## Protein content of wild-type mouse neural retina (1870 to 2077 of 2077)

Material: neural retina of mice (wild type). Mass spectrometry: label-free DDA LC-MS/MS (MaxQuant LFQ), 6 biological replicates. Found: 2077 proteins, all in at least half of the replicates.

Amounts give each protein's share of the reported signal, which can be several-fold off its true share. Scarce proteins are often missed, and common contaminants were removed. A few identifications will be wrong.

{"Rank": 1870, "Gene name": "Pdcl", "Abundance (ppm)": 10, "Detected in": "6/6"}
{"Rank": 1871, "Gene name": "Ptges2", "Abundance (ppm)": 9.9, "Detected in": "3/6"}
{"Rank": 1872, "Gene name": "Plch2", "Abundance (ppm)": 9.9, "Detected in": "5/6"}
{"Rank": 1873, "Gene name": "Ykt6", "Abundance (ppm)": 9.9, "Detected in": "6/6"}
{"Rank": 1874, "Gene name": "Ppp6c", "Abundance (ppm)": 9.8, "Detected in": "4/6"}
{"Rank": 1875, "Gene name": "Appl2", "Abundance (ppm)": 9.8, "Detected in": "5/6"}
{"Rank": 1876, "Gene name": "Scp2", "Abundance (ppm)": 9.8, "Detected in": "4/6"}
{"Rank": 1877, "Gene name": "Aaas", "Abundance (ppm)": 9.8, "Detected in": "5/6"}
{"Rank": 1878, "Gene name": "Akap8", "Abundance (ppm)": 9.8, "Detected in": "5/6"}
{"Rank": 1879, "Gene name": "Aplp2", "Abundance (ppm)": 9.7, "Detected in": "5/6"}
{"Rank": 1880, "Gene name": "Ehd4", "Abundance (ppm)": 9.7, "Detected in": "5/6"}
{"Rank": 1881, "Gene name": "Trarg1", "Abundance (ppm)": 9.7, "Detected in": "4/6"}
{"Rank": 1882, "Gene name": "Rae1", "Abundance (ppm)": 9.7, "Detected in": "4/6"}
{"Rank": 1883, "Gene name": "Hmgcs1", "Abundance (ppm)": 9.6, "Detected in": "6/6"}
{"Rank": 1884, "Gene name": "Vps36", "Abundance (ppm)": 9.6, "Detected in": "4/6"}
{"Rank": 1885, "Gene name": "Agrn", "Abundance (ppm)": 9.6, "Detected in": "6/6"}
{"Rank": 1886, "Gene name": "Gar1", "Abundance (ppm)": 9.6, "Detected in": "3/6"}
{"Rank": 1887, "Gene name": "Pcna", "Abundance (ppm)": 9.6, "Detected in": "4/6"}
{"Rank": 1888, "Gene name": "Chmp6", "Abundance (ppm)": 9.6, "Detected in": "4/6"}
{"Rank": 1889, "Gene name": "Gdap1", "Abundance (ppm)": 9.5, "Detected in": "3/6"}
{"Rank": 1890, "Gene name": "Znf787", "Abundance (ppm)": 9.5, "Detected in": "4/6"}
{"Rank": 1891, "Gene name": "Cstb", "Abundance (ppm)": 9.5, "Detected in": "4/6"}
{"Rank": 1892, "Gene name": "Cab39", "Abundance (ppm)": 9.4, "Detected in": "6/6"}
{"Rank": 1893, "Gene name": "Lrpap1", "Abundance (ppm)": 9.4, "Detected in": "4/6"}
{"Rank": 1894, "Gene name": "Fbxo22", "Abundance (ppm)": 9.3, "Detected in": "6/6"}
{"Rank": 1895, "Gene name": "Map2k6", "Abundance (ppm)": 9.3, "Detected in": "4/6"}
{"Rank": 1896, "Gene name": "Syne2", "Abundance (ppm)": 9.3, "Detected in": "3/6"}
{"Rank": 1897, "Gene name": "Rrbp1", "Abundance (ppm)": 9.3, "Detected in": "4/6"}
{"Rank": 1898, "Gene name": "Apmap", "Abundance (ppm)": 9.2, "Detected in": "3/6"}
{"Rank": 1899, "Gene name": "Lamtor1", "Abundance (ppm)": 9.2, "Detected in": "4/6"}
{"Rank": 1900, "Gene name": "Tmem11", "Abundance (ppm)": 9.2, "Detected in": "4/6"}
{"Rank": 1901, "Gene name": "Ano2", "Abundance (ppm)": 9.1, "Detected in": "4/6"}
{"Rank": 1902, "Gene name": "Arl1", "Abundance (ppm)": 9.1, "Detected in": "4/6"}
{"Rank": 1903, "Gene name": "Vps37c", "Abundance (ppm)": 9, "Detected in": "4/6"}
{"Rank": 1904, "Gene name": "Smarcd1", "Abundance (ppm)": 9, "Detected in": "3/6"}
{"Rank": 1905, "Gene name": "Drg2", "Abundance (ppm)": 9, "Detected in": "5/6"}
{"Rank": 1906, "Gene name": "Osbp", "Abundance (ppm)": 8.9, "Detected in": "4/6"}
{"Rank": 1907, "Gene name": "Nup155", "Abundance (ppm)": 8.9, "Detected in": "6/6"}
{"Rank": 1908, "Gene name": "Abhd16a", "Abundance (ppm)": 8.8, "Detected in": "3/6"}
{"Rank": 1909, "Gene name": "Pitpnb", "Abundance (ppm)": 8.7, "Detected in": "3/6"}
{"Rank": 1910, "Gene name": "Cdc42bpb", "Abundance (ppm)": 8.7, "Detected in": "5/6"}
{"Rank": 1911, "Gene name": "Paip1", "Abundance (ppm)": 8.6, "Detected in": "3/6"}
{"Rank": 1912, "Gene name": "Znf326", "Abundance (ppm)": 8.6, "Detected in": "3/6"}
{"Rank": 1913, "Gene name": "Exosc10", "Abundance (ppm)": 8.6, "Detected in": "5/6"}
{"Rank": 1914, "Gene name": "Ccdc12", "Abundance (ppm)": 8.5, "Detected in": "3/6"}
{"Rank": 1915, "Gene name": "Drg1", "Abundance (ppm)": 8.5, "Detected in": "6/6"}
{"Rank": 1916, "Gene name": "Crot", "Abundance (ppm)": 8.5, "Detected in": "5/6"}
{"Rank": 1917, "Gene name": "Nosip", "Abundance (ppm)": 8.4, "Detected in": "5/6"}
{"Rank": 1918, "Gene name": "Tsfm", "Abundance (ppm)": 8.4, "Detected in": "3/6"}
{"Rank": 1919, "Gene name": "Gtf3c4", "Abundance (ppm)": 8.4, "Detected in": "6/6"}
{"Rank": 1920, "Gene name": "Ide", "Abundance (ppm)": 8.4, "Detected in": "4/6"}
{"Rank": 1921, "Gene name": "Ndrg4", "Abundance (ppm)": 8.3, "Detected in": "5/6"}
{"Rank": 1922, "Gene name": "Nbea", "Abundance (ppm)": 8.3, "Detected in": "6/6"}
{"Rank": 1923, "Gene name": "Stx7", "Abundance (ppm)": 8.3, "Detected in": "4/6"}
{"Rank": 1924, "Gene name": "Nup214", "Abundance (ppm)": 8.3, "Detected in": "6/6"}
{"Rank": 1925, "Gene name": "Prpf3", "Abundance (ppm)": 8.3, "Detected in": "5/6"}
{"Rank": 1926, "Gene name": "Trap1", "Abundance (ppm)": 8.2, "Detected in": "4/6"}
{"Rank": 1927, "Gene name": "Sorbs2", "Abundance (ppm)": 8.2, "Detected in": "4/6"}
{"Rank": 1928, "Gene name": "Tm9sf3", "Abundance (ppm)": 8.1, "Detected in": "4/6"}
{"Rank": 1929, "Gene name": "Spcs2", "Abundance (ppm)": 8.1, "Detected in": "3/6"}
{"Rank": 1930, "Gene name": "Ubxn6", "Abundance (ppm)": 8, "Detected in": "5/6"}
{"Rank": 1931, "Gene name": "Crybb2", "Abundance (ppm)": 8, "Detected in": "3/6"}
{"Rank": 1932, "Gene name": "Arl6ip1", "Abundance (ppm)": 8, "Detected in": "4/6"}
{"Rank": 1933, "Gene name": "Rpe", "Abundance (ppm)": 7.9, "Detected in": "5/6"}
{"Rank": 1934, "Gene name": "Nudt5", "Abundance (ppm)": 7.9, "Detected in": "4/6"}
{"Rank": 1935, "Gene name": "Fabp3", "Abundance (ppm)": 7.9, "Detected in": "3/6"}
{"Rank": 1936, "Gene name": "Nup54", "Abundance (ppm)": 7.9, "Detected in": "5/6"}
{"Rank": 1937, "Gene name": "Apip", "Abundance (ppm)": 7.9, "Detected in": "5/6"}
{"Rank": 1938, "Gene name": "Frg1", "Abundance (ppm)": 7.9, "Detected in": "3/6"}
{"Rank": 1939, "Gene name": "Syne1", "Abundance (ppm)": 7.8, "Detected in": "3/6"}
{"Rank": 1940, "Gene name": "Plaa", "Abundance (ppm)": 7.8, "Detected in": "3/6"}
{"Rank": 1941, "Gene name": "Etf1", "Abundance (ppm)": 7.8, "Detected in": "4/6"}
{"Rank": 1942, "Gene name": "Fcsk", "Abundance (ppm)": 7.8, "Detected in": "6/6"}
{"Rank": 1943, "Gene name": "Msra", "Abundance (ppm)": 7.7, "Detected in": "3/6"}
{"Rank": 1944, "Gene name": "Arfgef2", "Abundance (ppm)": 7.6, "Detected in": "4/6"}
{"Rank": 1945, "Gene name": "Supt6h", "Abundance (ppm)": 7.6, "Detected in": "4/6"}
{"Rank": 1946, "Gene name": "Ilkap", "Abundance (ppm)": 7.6, "Detected in": "3/6"}
{"Rank": 1947, "Gene name": "Lbh", "Abundance (ppm)": 7.5, "Detected in": "5/6"}
{"Rank": 1948, "Gene name": "Pde1b", "Abundance (ppm)": 7.5, "Detected in": "4/6"}
{"Rank": 1949, "Gene name": "Htt", "Abundance (ppm)": 7.5, "Detected in": "5/6"}
{"Rank": 1950, "Gene name": "Sltm", "Abundance (ppm)": 7.5, "Detected in": "4/6"}
{"Rank": 1951, "Gene name": "Preb", "Abundance (ppm)": 7.5, "Detected in": "4/6"}
{"Rank": 1952, "Gene name": "Gmpr2", "Abundance (ppm)": 7.3, "Detected in": "3/6"}
{"Rank": 1953, "Gene name": "Lman2", "Abundance (ppm)": 7.3, "Detected in": "3/6"}
{"Rank": 1954, "Gene name": "Nup35", "Abundance (ppm)": 7.2, "Detected in": "3/6"}
{"Rank": 1955, "Gene name": "Arxes2/Arxes1", "Abundance (ppm)": 7.2, "Detected in": "4/6"}
{"Rank": 1956, "Gene name": "Rpl37a", "Abundance (ppm)": 7.2, "Detected in": "3/6"}
{"Rank": 1957, "Gene name": "Clasp1", "Abundance (ppm)": 7.2, "Detected in": "6/6"}
{"Rank": 1958, "Gene name": "Them6", "Abundance (ppm)": 7.1, "Detected in": "6/6"}
{"Rank": 1959, "Gene name": "Bles03", "Abundance (ppm)": 7, "Detected in": "3/6"}
{"Rank": 1960, "Gene name": "Thoc5", "Abundance (ppm)": 7, "Detected in": "4/6"}
{"Rank": 1961, "Gene name": "Cbr3", "Abundance (ppm)": 7, "Detected in": "3/6"}
{"Rank": 1962, "Gene name": "Glrx3", "Abundance (ppm)": 7, "Detected in": "4/6"}
{"Rank": 1963, "Gene name": "Rnf2", "Abundance (ppm)": 6.9, "Detected in": "4/6"}
{"Rank": 1964, "Gene name": "Smndc1", "Abundance (ppm)": 6.9, "Detected in": "3/6"}
{"Rank": 1965, "Gene name": "Brd2", "Abundance (ppm)": 6.9, "Detected in": "4/6"}
{"Rank": 1966, "Gene name": "Gclc", "Abundance (ppm)": 6.9, "Detected in": "3/6"}
{"Rank": 1967, "Gene name": "Wdr48", "Abundance (ppm)": 6.9, "Detected in": "4/6"}
{"Rank": 1968, "Gene name": "Nup210", "Abundance (ppm)": 6.9, "Detected in": "4/6"}
{"Rank": 1969, "Gene name": "Rnpep", "Abundance (ppm)": 6.8, "Detected in": "3/6"}
{"Rank": 1970, "Gene name": "Esrrb", "Abundance (ppm)": 6.8, "Detected in": "4/6"}
{"Rank": 1971, "Gene name": "Phc2", "Abundance (ppm)": 6.8, "Detected in": "4/6"}
{"Rank": 1972, "Gene name": "Plpbp", "Abundance (ppm)": 6.8, "Detected in": "3/6"}
{"Rank": 1973, "Gene name": "Cabp4", "Abundance (ppm)": 6.7, "Detected in": "6/6"}
{"Rank": 1974, "Gene name": "Psme1", "Abundance (ppm)": 6.7, "Detected in": "3/6"}
{"Rank": 1975, "Gene name": "Hip1r", "Abundance (ppm)": 6.5, "Detected in": "4/6"}
{"Rank": 1976, "Gene name": "Denr", "Abundance (ppm)": 6.5, "Detected in": "3/6"}
{"Rank": 1977, "Gene name": "Fam136a", "Abundance (ppm)": 6.5, "Detected in": "3/6"}
{"Rank": 1978, "Gene name": "Prxl2b", "Abundance (ppm)": 6.4, "Detected in": "3/6"}
{"Rank": 1979, "Gene name": "Acaca", "Abundance (ppm)": 6.2, "Detected in": "3/6"}
{"Rank": 1980, "Gene name": "Mcts1/Mcts2", "Abundance (ppm)": 6.1, "Detected in": "3/6"}
{"Rank": 1981, "Gene name": "Phf24", "Abundance (ppm)": 6.1, "Detected in": "3/6"}
{"Rank": 1982, "Gene name": "Lman2l", "Abundance (ppm)": 6, "Detected in": "3/6"}
{"Rank": 1983, "Gene name": "Tpbg", "Abundance (ppm)": 6, "Detected in": "4/6"}
{"Rank": 1984, "Gene name": "Endod1", "Abundance (ppm)": 6, "Detected in": "3/6"}
{"Rank": 1985, "Gene name": "Kifbp", "Abundance (ppm)": 5.9, "Detected in": "4/6"}
{"Rank": 1986, "Gene name": "Slc25a1", "Abundance (ppm)": 5.9, "Detected in": "4/6"}
{"Rank": 1987, "Gene name": "Plekha7", "Abundance (ppm)": 5.9, "Detected in": "4/6"}
{"Rank": 1988, "Gene name": "Tprkb", "Abundance (ppm)": 5.9, "Detected in": "6/6"}
{"Rank": 1989, "Gene name": "Leo1", "Abundance (ppm)": 5.9, "Detected in": "4/6"}
{"Rank": 1990, "Gene name": "Cbx8", "Abundance (ppm)": 5.9, "Detected in": "3/6"}
{"Rank": 1991, "Gene name": "Kdsr", "Abundance (ppm)": 5.8, "Detected in": "3/6"}
{"Rank": 1992, "Gene name": "Samhd1", "Abundance (ppm)": 5.8, "Detected in": "3/6"}
{"Rank": 1993, "Gene name": "Psme3ip1", "Abundance (ppm)": 5.7, "Detected in": "3/6"}
{"Rank": 1994, "Gene name": "Gatd1", "Abundance (ppm)": 5.7, "Detected in": "3/6"}
{"Rank": 1995, "Gene name": "Dctn5", "Abundance (ppm)": 5.7, "Detected in": "5/6"}
{"Rank": 1996, "Gene name": "Sec61a1/Sec61a2", "Abundance (ppm)": 5.7, "Detected in": "3/6"}
{"Rank": 1997, "Gene name": "Edc4", "Abundance (ppm)": 5.6, "Detected in": "3/6"}
{"Rank": 1998, "Gene name": "Snx3", "Abundance (ppm)": 5.6, "Detected in": "3/6"}
{"Rank": 1999, "Gene name": "Cyp2d11/Cyp2d26/Cyp2d10", "Abundance (ppm)": 5.6, "Detected in": "4/6"}
{"Rank": 2000, "Gene name": "Uqcc2", "Abundance (ppm)": 5.6, "Detected in": "3/6"}
{"Rank": 2001, "Gene name": "Hdac6", "Abundance (ppm)": 5.5, "Detected in": "5/6"}
{"Rank": 2002, "Gene name": "Sh3glb1", "Abundance (ppm)": 5.5, "Detected in": "3/6"}
{"Rank": 2003, "Gene name": "Hpf1", "Abundance (ppm)": 5.5, "Detected in": "4/6"}
{"Rank": 2004, "Gene name": "Stat1", "Abundance (ppm)": 5.5, "Detected in": "3/6"}
{"Rank": 2005, "Gene name": "Stx16", "Abundance (ppm)": 5.5, "Detected in": "6/6"}
{"Rank": 2006, "Gene name": "Rbm10", "Abundance (ppm)": 5.4, "Detected in": "3/6"}
{"Rank": 2007, "Gene name": "Ncbp3", "Abundance (ppm)": 5.4, "Detected in": "4/6"}
{"Rank": 2008, "Gene name": "Arhgef7", "Abundance (ppm)": 5.4, "Detected in": "4/6"}
{"Rank": 2009, "Gene name": "Ppfia3", "Abundance (ppm)": 5.4, "Detected in": "3/6"}
{"Rank": 2010, "Gene name": "Wdr82", "Abundance (ppm)": 5.4, "Detected in": "3/6"}
{"Rank": 2011, "Gene name": "Alcam", "Abundance (ppm)": 5.3, "Detected in": "5/6"}
{"Rank": 2012, "Gene name": "Acox1", "Abundance (ppm)": 5.3, "Detected in": "5/6"}
{"Rank": 2013, "Gene name": "Pym1", "Abundance (ppm)": 5.2, "Detected in": "3/6"}
{"Rank": 2014, "Gene name": "Mtfp1", "Abundance (ppm)": 5.1, "Detected in": "3/6"}
{"Rank": 2015, "Gene name": "Nme3", "Abundance (ppm)": 5.1, "Detected in": "3/6"}
{"Rank": 2016, "Gene name": "Tln1", "Abundance (ppm)": 5.1, "Detected in": "4/6"}
{"Rank": 2017, "Gene name": "Pex19", "Abundance (ppm)": 5, "Detected in": "3/6"}
{"Rank": 2018, "Gene name": "Rab3gap1", "Abundance (ppm)": 5, "Detected in": "4/6"}
{"Rank": 2019, "Gene name": "Egflam", "Abundance (ppm)": 5, "Detected in": "3/6"}
{"Rank": 2020, "Gene name": "Ptpn23", "Abundance (ppm)": 5, "Detected in": "3/6"}
{"Rank": 2021, "Gene name": "Metap1", "Abundance (ppm)": 5, "Detected in": "4/6"}
{"Rank": 2022, "Gene name": "Bcr", "Abundance (ppm)": 4.9, "Detected in": "3/6"}
{"Rank": 2023, "Gene name": "Nelfa", "Abundance (ppm)": 4.9, "Detected in": "3/6"}
{"Rank": 2024, "Gene name": "Pitpnm3", "Abundance (ppm)": 4.9, "Detected in": "3/6"}
{"Rank": 2025, "Gene name": "Tdrkh", "Abundance (ppm)": 4.8, "Detected in": "4/6"}
{"Rank": 2026, "Gene name": "Ca8", "Abundance (ppm)": 4.8, "Detected in": "3/6"}
{"Rank": 2027, "Gene name": "Scly", "Abundance (ppm)": 4.7, "Detected in": "4/6"}
{"Rank": 2028, "Gene name": "Gpd2", "Abundance (ppm)": 4.7, "Detected in": "3/6"}
{"Rank": 2029, "Gene name": "Ppt1", "Abundance (ppm)": 4.7, "Detected in": "3/6"}
{"Rank": 2030, "Gene name": "Asap1", "Abundance (ppm)": 4.6, "Detected in": "4/6"}
{"Rank": 2031, "Gene name": "Opa3", "Abundance (ppm)": 4.6, "Detected in": "3/6"}
{"Rank": 2032, "Gene name": "Idi1", "Abundance (ppm)": 4.6, "Detected in": "4/6"}
{"Rank": 2033, "Gene name": "Pepd", "Abundance (ppm)": 4.6, "Detected in": "4/6"}
{"Rank": 2034, "Gene name": "Golph3", "Abundance (ppm)": 4.4, "Detected in": "4/6"}
{"Rank": 2035, "Gene name": "Setd3", "Abundance (ppm)": 4.4, "Detected in": "5/6"}
{"Rank": 2036, "Gene name": "Rp1", "Abundance (ppm)": 4.4, "Detected in": "3/6"}
{"Rank": 2037, "Gene name": "Vps51", "Abundance (ppm)": 4.4, "Detected in": "3/6"}
{"Rank": 2038, "Gene name": "Ptprd", "Abundance (ppm)": 4.3, "Detected in": "3/6"}
{"Rank": 2039, "Gene name": "Hm13", "Abundance (ppm)": 4.1, "Detected in": "3/6"}
{"Rank": 2040, "Gene name": "Nisch", "Abundance (ppm)": 4.1, "Detected in": "3/6"}
{"Rank": 2041, "Gene name": "Nfs1", "Abundance (ppm)": 4.1, "Detected in": "3/6"}
{"Rank": 2042, "Gene name": "Agap3", "Abundance (ppm)": 4, "Detected in": "3/6"}
{"Rank": 2043, "Gene name": "Pogz", "Abundance (ppm)": 4, "Detected in": "4/6"}
{"Rank": 2044, "Gene name": "Srcin1", "Abundance (ppm)": 3.9, "Detected in": "3/6"}
{"Rank": 2045, "Gene name": "Gpkow", "Abundance (ppm)": 3.9, "Detected in": "3/6"}
{"Rank": 2046, "Gene name": "Jpt1", "Abundance (ppm)": 3.9, "Detected in": "5/6"}
{"Rank": 2047, "Gene name": "Ca3", "Abundance (ppm)": 3.9, "Detected in": "4/6"}
{"Rank": 2048, "Gene name": "Trafd1", "Abundance (ppm)": 3.9, "Detected in": "3/6"}
{"Rank": 2049, "Gene name": "Igbp1", "Abundance (ppm)": 3.8, "Detected in": "3/6"}
{"Rank": 2050, "Gene name": "Gabrb2/Gabrb1", "Abundance (ppm)": 3.8, "Detected in": "3/6"}
{"Rank": 2051, "Gene name": "Tbc1d13", "Abundance (ppm)": 3.7, "Detected in": "3/6"}
{"Rank": 2052, "Gene name": "Acsf2", "Abundance (ppm)": 3.7, "Detected in": "3/6"}
{"Rank": 2053, "Gene name": "Exosc6", "Abundance (ppm)": 3.6, "Detected in": "3/6"}
{"Rank": 2054, "Gene name": "Armc6", "Abundance (ppm)": 3.5, "Detected in": "4/6"}
{"Rank": 2055, "Gene name": "Man2c1", "Abundance (ppm)": 3.5, "Detected in": "3/6"}
{"Rank": 2056, "Gene name": "Vwa5a", "Abundance (ppm)": 3.3, "Detected in": "3/6"}
{"Rank": 2057, "Gene name": "Cavin1", "Abundance (ppm)": 3.3, "Detected in": "3/6"}
{"Rank": 2058, "Gene name": "Prrc2a", "Abundance (ppm)": 3.2, "Detected in": "4/6"}
{"Rank": 2059, "Gene name": "Prpsap1", "Abundance (ppm)": 3.1, "Detected in": "3/6"}
{"Rank": 2060, "Gene name": "Supv3l1", "Abundance (ppm)": 3.1, "Detected in": "4/6"}
{"Rank": 2061, "Gene name": "Sntb2", "Abundance (ppm)": 2.7, "Detected in": "3/6"}
{"Rank": 2062, "Gene name": "Armt1", "Abundance (ppm)": 2.6, "Detected in": "4/6"}
{"Rank": 2063, "Gene name": "Seh1l", "Abundance (ppm)": 2.6, "Detected in": "3/6"}
{"Rank": 2064, "Gene name": "Pygl", "Abundance (ppm)": 2.6, "Detected in": "3/6"}
{"Rank": 2065, "Gene name": "Srgap3", "Abundance (ppm)": 2.6, "Detected in": "3/6"}
{"Rank": 2066, "Gene name": "Sbf1", "Abundance (ppm)": 2.5, "Detected in": "4/6"}
{"Rank": 2067, "Gene name": "Mbd3", "Abundance (ppm)": 2.4, "Detected in": "4/6"}
{"Rank": 2068, "Gene name": "Exosc1", "Abundance (ppm)": 2.1, "Detected in": "3/6"}
{"Rank": 2069, "Gene name": "Rbpms", "Abundance (ppm)": 2.1, "Detected in": "3/6"}
{"Rank": 2070, "Gene name": "Grip1", "Abundance (ppm)": 2.1, "Detected in": "3/6"}
{"Rank": 2071, "Gene name": "Trim32", "Abundance (ppm)": 2, "Detected in": "3/6"}
{"Rank": 2072, "Gene name": "Ccny", "Abundance (ppm)": 1.8, "Detected in": "3/6"}
{"Rank": 2073, "Gene name": "Mboat7", "Abundance (ppm)": 1.7, "Detected in": "3/6"}
{"Rank": 2074, "Gene name": "Stau1", "Abundance (ppm)": 1.5, "Detected in": "3/6"}
{"Rank": 2075, "Gene name": "Pak1ip1", "Abundance (ppm)": 1.4, "Detected in": "3/6"}
{"Rank": 2076, "Gene name": "Pdk1", "Abundance (ppm)": 1.4, "Detected in": "3/6"}
{"Rank": 2077, "Gene name": "Col1a2", "Abundance (ppm)": 0.15, "Detected in": "3/6"}